## Pseudomonas putida fleQ, Transcriptional regulator FleQ

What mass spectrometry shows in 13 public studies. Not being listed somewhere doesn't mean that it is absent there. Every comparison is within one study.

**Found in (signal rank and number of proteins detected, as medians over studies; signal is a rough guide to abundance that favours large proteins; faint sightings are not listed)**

- cultured cells; rank 410 of 2000 (12 studies, middle half 370 to 450)

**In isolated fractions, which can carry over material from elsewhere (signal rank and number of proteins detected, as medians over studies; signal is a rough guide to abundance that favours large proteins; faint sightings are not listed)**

- cultured cells, membranes; rank 300 of 2400 (1 study)

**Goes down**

- engineered Pseudomonas putida KT2440 strain 2162 cells | fleQ deletion vs parent strain | quantified only in parent 2162 (n=4)